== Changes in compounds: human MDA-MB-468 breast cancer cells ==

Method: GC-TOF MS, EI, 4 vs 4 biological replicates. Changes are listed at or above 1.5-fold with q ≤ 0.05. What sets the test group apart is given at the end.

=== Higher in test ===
{"molecule": "Leucine", "factor": "2.3×", "replicates agreeing": "4/4"}
{"molecule": "Glycerol 3-phosphate", "factor": "2.3×", "replicates agreeing": "4/4"}
{"molecule": "Glucose 6-phosphate", "factor": "2.1×", "replicates agreeing": "4/4"}
{"molecule": "Asparagine", "factor": "2.1×", "replicates agreeing": "4/4"}
{"molecule": "Tyrosine", "factor": "2×", "replicates agreeing": "4/4"}
{"molecule": "UDP-N-acetylglucosamine", "factor": "1.9×", "replicates agreeing": "4/4"}
{"molecule": "Phenylalanine", "factor": "1.9×", "replicates agreeing": "4/4"}
{"molecule": "Tryptophan", "factor": "1.9×", "replicates agreeing": "4/4"}
{"molecule": "Isoleucine", "factor": "1.9×", "replicates agreeing": "4/4"}
{"molecule": "Nicotinamide", "factor": "1.8×", "replicates agreeing": "4/4"}
{"molecule": "MG 16:0", "factor": "1.8×", "replicates agreeing": "4/4"}
{"molecule": "Glycerol 2-phosphate", "factor": "1.7×", "replicates agreeing": "4/4"}
{"molecule": "MG 18:1", "factor": "1.6×", "replicates agreeing": "4/4"}
{"molecule": "Xylulose", "factor": "1.6×", "replicates agreeing": "4/4"}
{"molecule": "Threonine", "factor": "1.6×", "replicates agreeing": "4/4"}

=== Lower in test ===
{"molecule": "Maltotriose", "factor": "2.8×", "replicates agreeing": "4/4"}
{"molecule": "Cysteinylglycine", "factor": "2.6×", "replicates agreeing": "4/4"}
{"molecule": "Uridine", "factor": "2.4×", "replicates agreeing": "4/4"}
{"molecule": "Inosine monophosphate", "factor": "2.3×", "replicates agreeing": "4/4"}
{"molecule": "Succinic acid", "factor": "2.1×", "replicates agreeing": "4/4"}
{"molecule": "Adenosine", "factor": "2×", "replicates agreeing": "4/4"}
{"molecule": "2-Hydroxyglutaric acid", "factor": "1.8×", "replicates agreeing": "4/4"}
{"molecule": "Maltose", "factor": "1.8×", "replicates agreeing": "4/4"}
{"molecule": "Guanosine", "factor": "1.8×", "replicates agreeing": "4/4"}
{"molecule": "Methionine", "factor": "1.7×", "replicates agreeing": "4/4"}
{"molecule": "Uracil", "factor": "1.7×", "replicates agreeing": "4/4"}
{"molecule": "Taurine", "factor": "1.7×", "replicates agreeing": "4/4"}
{"molecule": "5'-Methylthioadenosine", "factor": "1.6×", "replicates agreeing": "4/4"}
{"molecule": "myo-Inositol", "factor": "1.6×", "replicates agreeing": "4/4"}
{"molecule": "Inosine", "factor": "1.6×", "replicates agreeing": "4/4"}
{"molecule": "Homoserine", "factor": "1.6×", "replicates agreeing": "4/4"}
{"molecule": "Fumaric acid", "factor": "1.6×", "replicates agreeing": "4/4"}
{"molecule": "Cysteine", "factor": "1.5×", "replicates agreeing": "4/4"}
{"molecule": "CDP", "factor": "1.5×", "replicates agreeing": "4/4"}
{"molecule": "Glycerol 3-galactoside", "factor": "1.5×", "replicates agreeing": "4/4"}

The two groups: homocysteine medium (24 h) vs methionine medium. MDA-MB-468 breast cancer cells are methionine-dependent and arrest when methionine is replaced by homocysteine, which they can only use after remethylating it to methionine. Cells grown for 24 hours in homocysteine medium are compared here with cells in methionine medium.

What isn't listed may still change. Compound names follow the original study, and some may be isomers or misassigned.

Free essential amino acids, including leucine, isoleucine, phenylalanine, tryptophan and threonine, accumulate about two-fold, which would fit slower protein synthesis. Nucleosides, cysteine, cysteinylglycine and taurine fall. Methionine drops only 1.7-fold, consistent with some continued remethylation of homocysteine.